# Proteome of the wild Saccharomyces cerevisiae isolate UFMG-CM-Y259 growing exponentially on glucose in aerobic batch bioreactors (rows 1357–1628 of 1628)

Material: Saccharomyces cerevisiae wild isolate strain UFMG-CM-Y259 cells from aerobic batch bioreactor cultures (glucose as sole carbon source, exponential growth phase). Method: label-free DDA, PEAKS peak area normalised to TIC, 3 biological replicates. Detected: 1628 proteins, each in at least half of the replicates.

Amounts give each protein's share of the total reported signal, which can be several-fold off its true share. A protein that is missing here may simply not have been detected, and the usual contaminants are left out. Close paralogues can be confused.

| Rank | Symbol | Abundance (ppm) | Found in |
| --- | --- | --- | --- |
| 1357 | MRPL23 | 5.4 | 3/3 |
| 1358 | VPS60 | 5.4 | 3/3 |
| 1359 | MEF1 | 5.4 | 2/3 |
| 1360 | PET191 | 5.4 | 3/3 |
| 1361 | UBC9 | 5.3 | 3/3 |
| 1362 | MRPL40 | 5.3 | 3/3 |
| 1363 | RRP15 | 5.3 | 2/3 |
| 1364 | NAT5 | 5.3 | 3/3 |
| 1365 | VPS74 | 5.3 | 3/3 |
| 1366 | GAS3 | 5.2 | 2/3 |
| 1367 | EFG1 | 5.2 | 3/3 |
| 1368 | OM14 | 5.2 | 3/3 |
| 1369 | TCD2 | 5.2 | 2/3 |
| 1370 | MCM4 | 5.2 | 3/3 |
| 1371 | MRPL15 | 5.2 | 3/3 |
| 1372 | DAL2 | 5.1 | 2/3 |
| 1373 | MRPS9 | 5.1 | 3/3 |
| 1374 | RIX1 | 5.1 | 3/3 |
| 1375 | RPC53 | 5.1 | 3/3 |
| 1376 | MCY1 | 5.1 | 3/3 |
| 1377 | TAH1 | 5.1 | 3/3 |
| 1378 | MRPS8 | 5 | 3/3 |
| 1379 | NSA1 | 5 | 3/3 |
| 1380 | MSS51 | 5 | 3/3 |
| 1381 | AIM41 | 4.9 | 3/3 |
| 1382 | RPC11 | 4.9 | 2/3 |
| 1383 | CDC1 | 4.9 | 2/3 |
| 1384 | DDI1 | 4.9 | 2/3 |
| 1385 | CDC73 | 4.8 | 3/3 |
| 1386 | BNA5 | 4.8 | 2/3 |
| 1387 | HRR25 | 4.8 | 2/3 |
| 1388 | NBR9 | 4.8 | 3/3 |
| 1389 | RTT10 | 4.7 | 3/3 |
| 1390 | PHA2 | 4.6 | 3/3 |
| 1391 | MAK5 | 4.6 | 2/3 |
| 1392 | PFD1 | 4.5 | 2/3 |
| 1393 | CAF16 | 4.5 | 2/3 |
| 1394 | YDR061W | 4.5 | 2/3 |
| 1395 | SVL3 | 4.5 | 2/3 |
| 1396 | RPA43 | 4.5 | 2/3 |
| 1397 | TRM7 | 4.4 | 2/3 |
| 1398 | PBS2 | 4.4 | 3/3 |
| 1399 | PBY1 | 4.4 | 3/3 |
| 1400 | ACP1 | 4.4 | 2/3 |
| 1401 | RPD3 | 4.4 | 2/3 |
| 1402 | OSH2 | 4.4 | 2/3 |
| 1403 | HBT1 | 4.4 | 3/3 |
| 1404 | YMR310C | 4.4 | 3/3 |
| 1405 | SIT4 | 4.4 | 2/3 |
| 1406 | URB2 | 4.3 | 2/3 |
| 1407 | TYR1 | 4.3 | 2/3 |
| 1408 | YPR063C | 4.3 | 2/3 |
| 1409 | QRI1 | 4.3 | 3/3 |
| 1410 | VPS27 | 4.3 | 3/3 |
| 1411 | MRPL3 | 4.2 | 2/3 |
| 1412 | OXA1 | 4.2 | 3/3 |
| 1413 | NOP14 | 4.2 | 3/3 |
| 1414 | HHO1 | 4.2 | 2/3 |
| 1415 | GCD10 | 4.2 | 2/3 |
| 1416 | TOS7 | 4.1 | 3/3 |
| 1417 | RRP4 | 4.1 | 3/3 |
| 1418 | UTH1 | 4 | 3/3 |
| 1419 | YGL242C | 4 | 2/3 |
| 1420 | TRP4 | 3.9 | 2/3 |
| 1421 | YGR130C | 3.9 | 3/3 |
| 1422 | MRPL31 | 3.9 | 2/3 |
| 1423 | APN1 | 3.9 | 2/3 |
| 1424 | ADD66 | 3.9 | 3/3 |
| 1425 | SIS2 | 3.9 | 3/3 |
| 1426 | SUB1 | 3.9 | 3/3 |
| 1427 | DMA2 | 3.8 | 3/3 |
| 1428 | SHE3 | 3.8 | 3/3 |
| 1429 | POL12 | 3.7 | 3/3 |
| 1430 | EMP70 | 3.7 | 3/3 |
| 1431 | VID27 | 3.6 | 3/3 |
| 1432 | CGI121 | 3.6 | 2/3 |
| 1433 | ERP4 | 3.5 | 2/3 |
| 1434 | TAF5 | 3.5 | 2/3 |
| 1435 | TRM82 | 3.5 | 3/3 |
| 1436 | YCK3 | 3.5 | 3/3 |
| 1437 | LOS1 | 3.5 | 2/3 |
| 1438 | SCD6 | 3.5 | 3/3 |
| 1439 | TFG1 | 3.5 | 2/3 |
| 1440 | PET123 | 3.4 | 3/3 |
| 1441 | PRP19 | 3.4 | 2/3 |
| 1442 | MOT2 | 3.4 | 2/3 |
| 1443 | HRK1 | 3.4 | 3/3 |
| 1444 | PAN6 | 3.4 | 3/3 |
| 1445 | RSC6 | 3.4 | 2/3 |
| 1446 | FMP16 | 3.3 | 2/3 |
| 1447 | APM1 | 3.3 | 3/3 |
| 1448 | RPP1 | 3.3 | 3/3 |
| 1449 | RSM28 | 3.3 | 3/3 |
| 1450 | NFU1 | 3.3 | 3/3 |
| 1451 | NAM9 | 3.3 | 3/3 |
| 1452 | SPT4 | 3.2 | 3/3 |
| 1453 | TAN1 | 3.2 | 2/3 |
| 1454 | RPB7 | 3.2 | 2/3 |
| 1455 | ALG9 | 3.2 | 3/3 |
| 1456 | RPF1 | 3.2 | 3/3 |
| 1457 | YCR090C | 3.2 | 2/3 |
| 1458 | PRD1 | 3.1 | 2/3 |
| 1459 | AIM6 | 3.1 | 3/3 |
| 1460 | CCC1 | 3.1 | 3/3 |
| 1461 | SCH9 | 3 | 3/3 |
| 1462 | CDC14 | 3 | 3/3 |
| 1463 | SCS7 | 3 | 3/3 |
| 1464 | NOP53 | 3 | 2/3 |
| 1465 | OST1 | 3 | 3/3 |
| 1466 | MRPL36 | 2.9 | 3/3 |
| 1467 | TKL2 | 2.9 | 2/3 |
| 1468 | TRS31 | 2.9 | 2/3 |
| 1469 | MET7 | 2.9 | 3/3 |
| 1470 | CET1 | 2.9 | 2/3 |
| 1471 | MHT1 | 2.8 | 2/3 |
| 1472 | RPB3 | 2.8 | 3/3 |
| 1473 | SSM4 | 2.8 | 3/3 |
| 1474 | HSP31 | 2.8 | 2/3 |
| 1475 | SSQ1 | 2.8 | 2/3 |
| 1476 | CTR9 | 2.8 | 3/3 |
| 1477 | MCX1 | 2.7 | 3/3 |
| 1478 | BUD22 | 2.7 | 3/3 |
| 1479 | CBF1 | 2.7 | 3/3 |
| 1480 | MLC2 | 2.7 | 2/3 |
| 1481 | NUP170 | 2.7 | 3/3 |
| 1482 | YGR266W | 2.7 | 2/3 |
| 1483 | DEG1 | 2.6 | 2/3 |
| 1484 | SET2 | 2.6 | 3/3 |
| 1485 | RSC4 | 2.6 | 3/3 |
| 1486 | PPZ1 | 2.6 | 2/3 |
| 1487 | NSG1 | 2.6 | 3/3 |
| 1488 | SLY1 | 2.5 | 2/3 |
| 1489 | MRPS16 | 2.5 | 2/3 |
| 1490 | POM34 | 2.5 | 3/3 |
| 1491 | MRD1 | 2.5 | 2/3 |
| 1492 | DDR48 | 2.5 | 2/3 |
| 1493 | TAH18 | 2.5 | 3/3 |
| 1494 | NPL6 | 2.5 | 2/3 |
| 1495 | MRPL24 | 2.5 | 2/3 |
| 1496 | MET12 | 2.4 | 3/3 |
| 1497 | RSM24 | 2.4 | 2/3 |
| 1498 | AVT4 | 2.4 | 3/3 |
| 1499 | RFA2 | 2.4 | 3/3 |
| 1500 | KRI1 | 2.4 | 2/3 |
| 1501 | SPA2 | 2.4 | 2/3 |
| 1502 | DAL3 | 2.4 | 2/3 |
| 1503 | TFG2 | 2.4 | 2/3 |
| 1504 | CIR2 | 2.3 | 3/3 |
| 1505 | CYC7 | 2.3 | 2/3 |
| 1506 | SPE2 | 2.3 | 2/3 |
| 1507 | MCM2 | 2.3 | 2/3 |
| 1508 | RIO2 | 2.3 | 2/3 |
| 1509 | RKR1 | 2.2 | 2/3 |
| 1510 | RSC58 | 2.2 | 3/3 |
| 1511 | CCA1 | 2.2 | 2/3 |
| 1512 | LAP2 | 2.2 | 3/3 |
| 1513 | YBR287W | 2.2 | 2/3 |
| 1514 | MCM6 | 2.2 | 2/3 |
| 1515 | PXP2 | 2.2 | 2/3 |
| 1516 | NDE2 | 2.2 | 3/3 |
| 1517 | PAL1 | 2.2 | 2/3 |
| 1518 | PMT4 | 2.2 | 2/3 |
| 1519 | GET4 | 2.2 | 3/3 |
| 1520 | NUM1 | 2.1 | 3/3 |
| 1521 | RMD9 | 2 | 2/3 |
| 1522 | GSH2 | 2 | 2/3 |
| 1523 | MKC7 | 2 | 2/3 |
| 1524 | IFA38 | 2 | 2/3 |
| 1525 | TOP2 | 2 | 3/3 |
| 1526 | BUD20 | 2 | 3/3 |
| 1527 | ELO2 | 2 | 2/3 |
| 1528 | LDB19 | 2 | 3/3 |
| 1529 | EMC1 | 2 | 2/3 |
| 1530 | TSC13 | 2 | 3/3 |
| 1531 | RFC3 | 1.9 | 3/3 |
| 1532 | CEM1 | 1.9 | 3/3 |
| 1533 | PSD1 | 1.9 | 2/3 |
| 1534 | SPC3 | 1.9 | 3/3 |
| 1535 | SRP102 | 1.9 | 2/3 |
| 1536 | SEC22 | 1.9 | 3/3 |
| 1537 | TRM11 | 1.8 | 2/3 |
| 1538 | CAB4 | 1.8 | 2/3 |
| 1539 | RFC2 | 1.8 | 2/3 |
| 1540 | ARP7 | 1.8 | 2/3 |
| 1541 | LOA1 | 1.7 | 2/3 |
| 1542 | GRH1 | 1.7 | 2/3 |
| 1543 | ERG24 | 1.7 | 3/3 |
| 1544 | DJP1 | 1.7 | 2/3 |
| 1545 | MET18 | 1.7 | 2/3 |
| 1546 | EFM1 | 1.7 | 2/3 |
| 1547 | STT3 | 1.7 | 2/3 |
| 1548 | MIC27 | 1.7 | 2/3 |
| 1549 | MRPL11 | 1.6 | 2/3 |
| 1550 | PTC4 | 1.6 | 2/3 |
| 1551 | ARE2 | 1.6 | 2/3 |
| 1552 | TRM2 | 1.6 | 2/3 |
| 1553 | PPX1 | 1.6 | 2/3 |
| 1554 | RPC37 | 1.6 | 2/3 |
| 1555 | MRM1 | 1.5 | 2/3 |
| 1556 | PAR32 | 1.5 | 2/3 |
| 1557 | RKM4 | 1.5 | 3/3 |
| 1558 | PFF1 | 1.5 | 3/3 |
| 1559 | TDA3 | 1.5 | 2/3 |
| 1560 | NPL4 | 1.5 | 2/3 |
| 1561 | YCR043C | 1.5 | 2/3 |
| 1562 | NBA1 | 1.5 | 2/3 |
| 1563 | NUP85 | 1.5 | 2/3 |
| 1564 | KTR6 | 1.5 | 2/3 |
| 1565 | NUP133 | 1.4 | 2/3 |
| 1566 | YIR035C | 1.4 | 3/3 |
| 1567 | GDH2 | 1.4 | 2/3 |
| 1568 | CHS3 | 1.4 | 2/3 |
| 1569 | GDH3 | 1.4 | 2/3 |
| 1570 | MIC26 | 1.4 | 2/3 |
| 1571 | PGD1 | 1.4 | 3/3 |
| 1572 | VTC5 | 1.4 | 2/3 |
| 1573 | SRP101 | 1.4 | 2/3 |
| 1574 | OSH6 | 1.4 | 2/3 |
| 1575 | ISW1 | 1.3 | 3/3 |
| 1576 | YIF1 | 1.3 | 3/3 |
| 1577 | YML079W | 1.3 | 3/3 |
| 1578 | MAK11 | 1.3 | 2/3 |
| 1579 | NOT3 | 1.3 | 3/3 |
| 1580 | RAD59 | 1.3 | 3/3 |
| 1581 | CLA4 | 1.3 | 2/3 |
| 1582 | RTC3 | 1.3 | 2/3 |
| 1583 | NUP49 | 1.2 | 2/3 |
| 1584 | POL1 | 1.2 | 2/3 |
| 1585 | RSC3 | 1.2 | 2/3 |
| 1586 | YDL144C | 1.2 | 2/3 |
| 1587 | NOC4 | 1.2 | 2/3 |
| 1588 | YBR238C | 1.2 | 2/3 |
| 1589 | MYO4 | 1.2 | 2/3 |
| 1590 | TOA2 | 1.2 | 3/3 |
| 1591 | TOS1 | 1.1 | 2/3 |
| 1592 | NOP8 | 1.1 | 2/3 |
| 1593 | UBP14 | 1 | 2/3 |
| 1594 | RNH70 | 1 | 3/3 |
| 1595 | ASF1 | 1 | 2/3 |
| 1596 | YGR283C | 1 | 3/3 |
| 1597 | MCM7 | 0.99 | 2/3 |
| 1598 | DRN1 | 0.99 | 2/3 |
| 1599 | MIC12 | 0.98 | 2/3 |
| 1600 | GPT2 | 0.95 | 2/3 |
| 1601 | MRPS17 | 0.93 | 2/3 |
| 1602 | VHS2 | 0.9 | 2/3 |
| 1603 | FCP1 | 0.89 | 3/3 |
| 1604 | RSC2 | 0.88 | 2/3 |
| 1605 | ATP23 | 0.86 | 2/3 |
| 1606 | CTA1 | 0.85 | 2/3 |
| 1607 | YHR122W | 0.85 | 2/3 |
| 1608 | SFP1 | 0.83 | 2/3 |
| 1609 | APL6 | 0.82 | 2/3 |
| 1610 | DSF1 | 0.8 | 2/3 |
| 1611 | PCM1 | 0.79 | 2/3 |
| 1612 | MDM20 | 0.78 | 2/3 |
| 1613 | AIM29 | 0.78 | 2/3 |
| 1614 | MGR1 | 0.77 | 2/3 |
| 1615 | MSH2 | 0.74 | 2/3 |
| 1616 | TAF9 | 0.72 | 2/3 |
| 1617 | SEC3 | 0.64 | 2/3 |
| 1618 | CUE5 | 0.63 | 3/3 |
| 1619 | KEL3 | 0.6 | 2/3 |
| 1620 | YDL124W | 0.58 | 2/3 |
| 1621 | DCP2 | 0.56 | 2/3 |
| 1622 | FLC2 | 0.55 | 2/3 |
| 1623 | GPI16 | 0.55 | 2/3 |
| 1624 | BIO2 | 0.54 | 2/3 |
| 1625 | NGL2 | 0.47 | 2/3 |
| 1626 | MRPS28 | 0.45 | 2/3 |
| 1627 | HCH1 | 0.29 | 2/3 |
| 1628 | DSD1 | 0.28 | 2/3 |